Adenylyl cyclase-associated protein 2 (CAP2), Homo sapiens (entries 1 to 249 of 748)

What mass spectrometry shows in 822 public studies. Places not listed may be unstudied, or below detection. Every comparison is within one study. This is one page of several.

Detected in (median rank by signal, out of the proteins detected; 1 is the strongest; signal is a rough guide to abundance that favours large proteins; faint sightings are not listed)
* CA1 region of hippocampus — no. 210 of 5300 (1 study)
* temporal cortex — no. 210 of 4800 (2 studies, 210 to 220)
* premotor cortex — no. 200 of 3700 (1 study)
* right atrial appendage — no. 210 of 3900 (1 study)
* soleus muscle — no. 240 of 4700 (2 studies, 200 to 290)
* iPSC-derived astrocytes (Homo sapiens with JC polyomavirus) — no. 320 of 7600 (1 study)
* Mast97 cells — no. 380 of 8700 (1 study)
* hippocampus — no. 260 of 4100 (4 studies, 240 to 460)
* perirhinal cortex — no. 290 of 4900 (1 study)
* entorhinal cortex — no. 300 of 4800 (1 study)
* stem cell-derived cardiomyocyte aggregates — no. 280 of 4000 (1 study)
* dentate gyrus — no. 320 of 4900 (1 study)
* iPSC-derived retinal pigment epithelium — no. 460 of 7600 (1 study)
* KCNR cells — no. 530 of 8700 (1 study)
* skeletal muscle fibers — no. 270 of 2200 (7 studies, 210 to 440)
* cerebral cortex — no. 450 of 5500 (5 studies, 260 to 650)
* type 2 skeletal muscle fibers — no. 280 of 1900 (1 study)
* MRC-5 cells (Homo sapiens with Simian adenovirus Y25 with Severe acute respiratory syndrome coronavirus 2) — no. 500 of 5900 (1 study)
* hippocampal graft (Homo sapiens with Mus musculus) — no. 560 of 7600 (1 study)
* cardiac organoids — no. 470 of 5000 (2 studies, 460 to 480)
* amygdala — no. 280 of 1700 (1 study)
* dorsolateral prefrontal cortex — no. 360 of 2800 (1 study)
* temporal lobe — no. 430 of 3800 (1 study)
* type 1 skeletal muscle fibers — no. 310 of 1900 (1 study)
* mesangial cells — no. 590 of 6800 (1 study)
* skeletal muscle — no. 330 of 2100 (17 studies, middle half 260 to 370)
* muscle-tendon tissue — no. 400 of 3000 (1 study)
* fibroblasts (Homo sapiens with Murine respirovirus) — no. 630 of 7300 (1 study)
* iPSC-derived cardiomyocytes — no. 520 of 4600 (8 studies, middle half 310 to 760)
* synovial membrane — no. 640 of 7000 (1 study)
* right ventricle myocardium — no. 400 of 2600 (1 study)
* prefrontal cortex — no. 320 of 1600 (3 studies, 310 to 1100)
* olfactory neuroepithelial cells — no. 430 of 2900 (1 study)
* iPSC-derived cardioids — no. 540 of 4600 (1 study)
* neuroepithelial stem cells — no. 470 of 3200 (1 study)
* skeletal muscle organoids — no. 250 of 920 (1 study)
* BJ-5ta cells — no. 670 of 6400 (1 study)
* MAST109 cells — no. 790 of 8700 (1 study)
* myoblasts — no. 440 of 2700 (2 studies, 320 to 560)
* occipital cortex — no. 530 of 3800 (1 study)
* left atrium — no. 620 of 5300 (1 study)
* cancer-associated fibroblasts — no. 700 of 6700 (2 studies, 280 to 1100)
* HFFF2 cells — no. 720 of 6700 (1 study)
* substantia nigra — no. 630 of 4800 (3 studies, 630 to 790)
* frontal cortex — no. 540 of 3500 (6 studies, 220 to 960)
* mammary epithelial and breast cancer cell lines — no. 610 of 4300 (1 study)
* middle temporal gyrus — no. 530 of 3200 (1 study)
* cardiac microtissue — no. 540 of 3300 (1 study)
* right atrium — no. 680 of 5200 (2 studies, 610 to 740)
* iPSC-derived cardiac cells — no. 780 of 6800 (1 study)
* femoral artery — no. 570 of 3600 (1 study)
* LM2 cells — no. 810 of 7400 (1 study)
* parietal cortex — no. 580 of 3700 (1 study)
* Hs68 cells — no. 330 of 1200 (1 study)
* left ventricle — no. 680 of 5000 (5 studies, 550 to 1100)
* white matter — no. 440 of 2000 (6 studies, 330 to 780)
* retinal pigment epithelium — no. 830 of 7100 (1 study)
* SNU-423 cells — no. 810 of 6600 (1 study)
* pancreatic stellate cells — no. 520 of 2600 (2 studies, 360 to 670)
* myoblasts (Homo sapiens with Zika virus) — no. 580 of 3300 (1 study)
* fibroblasts (Homo sapiens with human cytomegalovirus) — no. 830 of 6600 (1 study)
* sensorimotor cortex — no. 580 of 3200 (1 study)
* iPSC-derived neuronal cells — no. 900 of 7600 (1 study)
* SaOS-2 cells — no. 860 of 7000 (1 study)
* differentiated neural progenitor cells — no. 800 of 5900 (1 study)
* thoracic aorta — no. 870 of 6800 (1 study)
* BEAS-2B cells — no. 760 of 5100 (2 studies, 590 to 920)
* HFFF-TERT fibroblasts (Homo sapiens with Human betaherpesvirus 5) — no. 890 of 7000 (2 studies, 670 to 1100)
* temporal artery — no. 700 of 4200 (1 study)
* 92-1 cells — no. 590 of 2900 (1 study)
* astrocytes — no. 690 of 4000 (3 studies, 360 to 1700)
* meibomian gland carcinoma cells — no. 690 of 3800 (1 study)
* KGN cells — no. 720 of 4100 (3 studies, 660 to 1000)
* A1847 cells — no. 760 of 4400 (1 study)
* interventricular septum — no. 850 of 5400 (1 study)
* brain — no. 760 of 4300 (6 studies, 230 to 1700)
* iPSC-derived myoblasts — no. 890 of 5700 (1 study)
* Hs 578T cells — no. 890 of 5600 (2 studies, 160 to 1600)
* THP-1 macrophages (Homo sapiens with Vaccinia virus) — no. 1000 of 7200 (1 study)
* HFFF-TERT fibroblasts — no. 990 of 6900 (2 studies, 800 to 1200)
* NB1 cells — no. 1100 of 8300 (2 studies, 470 to 1700)
* occipital artery — no. 780 of 4200 (1 study)
* hTERT RPE-1 cells — no. 1000 of 7100 (3 studies, 910 to 1300)
* colon submucosa/wall — no. 680 of 3000 (1 study)
* MEL202 R625G-DEG cells — no. 1100 of 7900 (1 study)
* HFFF-TERT fibroblasts (Homo sapiens with Vaccinia virus) — no. 1000 of 6900 (2 studies, 830 to 1200)
* MO3.13 cells — no. 530 of 1800 (4 studies, 280 to 610)
* NCI-H2030 cells — no. 940 of 5600 (2 studies, 580 to 1300)
* KURAMOCHI cells — no. 900 of 5100 (1 study)
* H226 cells — no. 710 of 3100 (1 study)
* umbilical artery — no. 290 of 500 (1 study)
* 1BR3-hTERT cells — no. 1100 of 7400 (1 study)
* SK-HEP-1 cells — no. 790 of 3600 (1 study)
* motor cortex — no. 730 of 3000 (1 study)
* olfactory bulb — no. 730 of 3000 (2 studies, 490 to 960)
* glioblastoma tumor — no. 740 of 3100 (1 study)
* OVCAR-8 cells — no. 1000 of 6000 (3 studies, 610 to 1500)
* myotubes — no. 680 of 2500 (3 studies, 240 to 1000)
* thyroid — no. 630 of 2200 (1 study)
* iPSC-derived endothelial cells — no. 1100 of 6700 (1 study)
* iPSC-derived neurons — no. 1200 of 6900 (5 studies, 980 to 5600)
* cholangiocytes — no. 1200 of 7500 (1 study)
* LX-2 cells — no. 1200 of 7300 (2 studies, 1000 to 1400)
* MFM223 and MDA-MB-231 cells — no. 1200 of 6900 (1 study)
* H1299 cells — no. 1200 of 7300 (3 studies, 500 to 1300)
* HFFF-TERT fibroblasts (Homo sapiens with human cytomegalovirus) — no. 1100 of 5800 (1 study)
* neural stem cells — no. 1300 of 8400 (2 studies, 1100 to 1500)
* mammary xenograft tumor (Homo sapiens with Mus musculus) — no. 1300 of 8100 (1 study)
* ARPE-19 cells — no. 1100 of 6600 (2 studies, 910 to 1400)
* left atrial appendage — no. 660 of 2200 (1 study)
* MRC-5 cells — no. 980 of 4700 (2 studies, 460 to 1500)
* lens — no. 420 of 880 (2 studies, 340 to 510)
* subcutaneous adipose tissue — no. 800 of 3100 (4 studies, 610 to 1000)
* PNT1A cells — no. 1000 of 5300 (1 study)
* SK-MEL-28 cells — no. 1500 of 11000 (1 study)
* SNU-475 cells — no. 460 of 1000 (1 study)
* MNT-1 cells — no. 1100 of 5800 (2 studies, 960 to 1200)
* A549 cells (Homo sapiens with Severe acute respiratory syndrome coronavirus 2) — no. 1100 of 6000 (2 studies, 600 to 1700)
* SK-MEL-239 cells — no. 1000 of 4700 (1 study)
* brainstem — no. 930 of 4000 (1 study)
* NCI-H838 cells — no. 820 of 3100 (1 study)
* heart left ventricle — no. 830 of 3100 (5 studies, 550 to 1500)
* LPS141 cells — no. 1200 of 6600 (1 study)
* cortical organoids — no. 1000 of 4900 (4 studies, 710 to 3000)
* brain organoids (Homo sapiens with Oropouche virus) — no. 1100 of 5200 (1 study)
* UPMD2 cells — no. 840 of 3200 (1 study)
* infrarenal aorta — no. 730 of 2300 (1 study)
* K029A cells — no. 1200 of 6600 (1 study)
* endometrial stromal cells — no. 540 of 1300 (1 study)
* left ventricle myocardium — no. 800 of 2700 (2 studies, 290 to 1300)
* visceral adipose tissue — no. 730 of 2300 (3 studies, 590 to 730)
* myocardium — no. 820 of 2800 (1 study)
* cortical plate — no. 790 of 2600 (1 study)
* medulla oblongata — no. 840 of 2900 (1 study)
* brain parenchyma — no. 380 of 570 (1 study)
* osteosarcoma cells — no. 1300 of 7100 (1 study)
* UM-UC-3 cells — no. 1000 of 4100 (2 studies, 1000 to 1100)
* mesenchymal stem cells — no. 1200 of 5400 (2 studies, 970 to 1400)
* 1321N1 cells — no. 1700 of 11000 (1 study)
* gingival fibroblasts (Homo sapiens with Human alphaherpesvirus 1) — no. 1200 of 5200 (1 study)
* RD cells (Homo sapiens with Enterovirus A71) — no. 830 of 2600 (1 study)
* tumor — no. 1300 of 6200 (1 study)
* iPSC-derived midbrain dopaminergic neurons — no. 1400 of 6800 (2 studies, 650 to 2100)
* IMR-90 cells — no. 1400 of 7500 (1 study)
* bone marrow stromal cells — no. 880 of 2800 (2 studies, 550 to 1200)
* dental pulp stem cells — no. 1100 of 4400 (1 study)
* carotid artery — no. 780 of 2200 (1 study)
* U251 cells — no. 1200 of 5400 (3 studies, 960 to 1900)
* DU145 cells — no. 1300 of 6200 (2 studies, 1100 to 1500)
* anterior lens capsule — no. 1300 of 5500 (1 study)
* carotid atherosclerotic plaque — no. 940 of 3000 (2 studies, 530 to 1300)
* lentoid bodies — no. 1600 of 8700 (1 study)
* OV81.2 cells — no. 1500 of 7200 (1 study)
* telencephalic organoids — no. 1300 of 5900 (1 study)
* appendix — no. 780 of 2000 (1 study)
* GAMG cells — no. 1500 of 7000 (2 studies, 1100 to 1800)
* foreskin fibroblasts — no. 1200 of 4900 (2 studies, 1000 to 1400)
* neural progenitor cells — no. 1300 of 5700 (5 studies, 770 to 2500)
* embryoid bodies — no. 1500 of 7200 (1 study)
* T47D cells — no. 1200 of 4300 (8 studies, middle half 1000 to 1300)
* AC16 cells — no. 1400 of 6500 (2 studies, 1200 to 1600)
* UPMM2 cells — no. 980 of 3000 (1 study)
* LGG275 astrocytoma cells — no. 1300 of 5300 (1 study)
* Purkinje cells — no. 1000 of 3400 (1 study)
* WI-38 cells — no. 910 of 2500 (1 study)
* HFFF2 cells (Homo sapiens with Human betaherpesvirus 5) — no. 1500 of 6800 (1 study)
* cerebellum — no. 1100 of 3700 (5 studies, 580 to 1300)
* bladder cancer cell lines — no. 1300 of 4900 (1 study)
* cardiac fibroblasts — no. 1100 of 3900 (1 study)
* induced neurons — no. 1400 of 5900 (5 studies, 840 to 2900)
* DAOY cells — no. 1400 of 5900 (2 studies, 1200 to 1600)
* urinary bladder — no. 1200 of 4600 (1 study)
* Panc-1 cells — no. 1500 of 6200 (6 studies, 980 to 2300)
* cytotrophoblast progenitor cells — no. 1000 of 2900 (1 study)
* menstrual blood-derived mesenchymal stem cells — no. 670 of 1300 (1 study)
* pluripotent stem cell-derived neurons — no. 1200 of 4100 (1 study)
* bone marrow stromal stem cells — no. 1100 of 3700 (1 study)
* iPSC-derived neural cells — no. 1700 of 8300 (1 study)
* A2780 cells — no. 1500 of 6100 (4 studies, 1400 to 1800)
* heart — no. 990 of 2800 (5 studies, 310 to 1100)
* RPE1 cells — no. 1200 of 3800 (4 studies, 630 to 1800)
* osteoblasts — no. 1600 of 7100 (1 study)
* RD cells — no. 1700 of 7700 (2 studies, 1200 to 2100)
* RCC4 cells — no. 1500 of 6300 (1 study)
* A549-hACE2 cells (Homo sapiens with Severe acute respiratory syndrome coronavirus 2) — no. 1600 of 6700 (1 study)
* SU-DIPGXIII cells — no. 1000 of 2600 (1 study)
* A549-hACE2 cells — no. 1600 of 6700 (1 study)
* UPMM3 cells — no. 1100 of 3200 (1 study)
* AC16 cells (Homo sapiens with Severe acute respiratory syndrome coronavirus 2) — no. 1300 of 4400 (1 study)
* C-28/I2 cells — no. 1200 of 3800 (1 study)
* HCA2 fibroblasts — no. 880 of 2000 (1 study)
* A549 cells (Homo sapiens with Simian adenovirus Y25 with Severe acute respiratory syndrome coronavirus 2) — no. 1600 of 6400 (1 study)
* PANC-1 and stellate cell co-culture — no. 930 of 2200 (1 study)
* MCF7 and T47D cells — no. 1700 of 7400 (1 study)
* luminal progenitor cells — no. 1500 of 5800 (1 study)
* ovarian clear cell carcinoma cells — no. 1600 of 6100 (1 study)
* JHOC-5 cells — no. 1700 of 6900 (2 studies, 1400 to 2000)
* iPSC-derived midbrain progenitor cells — no. 1600 of 6700 (1 study)
* mitral valve — no. 1100 of 3000 (1 study)
* pancreatic duct-like organoids — no. 1300 of 3900 (1 study)
* HMC3 cells — no. 1800 of 8100 (2 studies, 1100 to 2600)
* Hep3B2.1-7 cells — no. 1600 of 6600 (1 study)
* pancreatic neuroendocrine neoplasm — no. 1700 of 7000 (1 study)
* neurons — no. 1500 of 5800 (1 study)
* HFF-1 cells — no. 1400 of 4700 (4 studies, 960 to 1600)
* anus — no. 1000 of 2600 (1 study)
* HFF-1 cells (Homo sapiens with Monkeypox virus) — no. 1100 of 3000 (1 study)
* A549-ACE2 cells (Homo sapiens with Severe acute respiratory syndrome coronavirus 2) — no. 1600 of 6000 (2 studies, 1400 to 1800)
* fibroblasts — no. 1600 of 5700 (6 studies, 620 to 2700)
* dermal fibroblasts — no. 1500 of 5300 (10 studies, middle half 920 to 2100)
* cerebral organoids — no. 1600 of 5700 (8 studies, middle half 1300 to 1800)
* BT-474 cells — no. 1600 of 5800 (4 studies, 570 to 2700)
* double-positive cells — no. 1600 of 5800 (1 study)
* HLE-B3 cells — no. 1400 of 4600 (1 study)
* SNU-C5 cells (Homo sapiens with Escherichia coli) — no. 2000 of 9100 (1 study)
* synovial fibroblasts — no. 1600 of 6000 (1 study)
* melanoma — no. 1800 of 7300 (3 studies, 1500 to 4400)
* high-grade glioma — no. 1300 of 3500 (2 studies, 980 to 1500)
* meninges — no. 1100 of 2800 (2 studies, 440 to 1800)
* midbrain organoids — no. 1400 of 4400 (2 studies, 1400 to 1500)
* liver spheroids — no. 1700 of 5900 (1 study)
* A549-ACE2 cells — no. 1700 of 6000 (2 studies, 1500 to 1900)
* bone marrow mesenchymal stromal cells — no. 1500 of 4800 (2 studies, 1200 to 1800)
* Caki-2 cells — no. 1300 of 3300 (1 study)
* glioblastoma cells — no. 1600 of 5000 (6 studies, 460 to 2400)
* Ishikawa cells — no. 1800 of 6800 (1 study)
* A549 cells (Homo sapiens with Influenza A virus) — no. 2100 of 8600 (3 studies, 1900 to 2100)
* medulloblastoma tumor — no. 2000 of 8300 (1 study)
* seminal vesicle — no. 950 of 1800 (1 study)
* coronary artery smooth muscle cells — no. 1300 of 3600 (2 studies, 1200 to 1500)
* SNU-C5 cells — no. 2000 of 8000 (1 study)
* ES-2 cells — no. 1600 of 4800 (1 study)
* iris — no. 1200 of 2800 (1 study)
* SKOV3-IP1 cells — no. 1800 of 6300 (1 study)
* SiHa cells (Homo sapiens with Human papillomavirus type 16) — no. 1400 of 3900 (1 study)
* A549 cells — no. 1800 of 6500 (24 studies, middle half 1600 to 2100)
* SK-N-SH cells (Homo sapiens with Japanese encephalitis virus) — no. 1300 of 3200 (1 study)
* SCaBER cells — no. 1700 of 5400 (1 study)
* Huh7 cells — no. 1900 of 7200 (8 studies, middle half 1700 to 2400)
* MDA-MB-231 cells — no. 1600 of 4600 (34 studies, middle half 1200 to 1900)
* CaOV3 cells — no. 1600 of 5000 (1 study)
* iPSC-derived dopaminergic neurons — no. 2200 of 8800 (1 study)
* aortic valve — no. 1400 of 3800 (1 study)
* OVSAHO cells — no. 1600 of 5000 (1 study)
* kidney tubular epithelial cells — no. 2200 of 9200 (1 study)
* lymph node perfusate — no. 890 of 1500 (1 study)
* BT-549 cells — no. 1800 of 5900 (4 studies, 520 to 2200)
* retina — no. 1500 of 4100 (2 studies, 820 to 2100)
* breast — no. 1500 of 4200 (4 studies, 340 to 2700)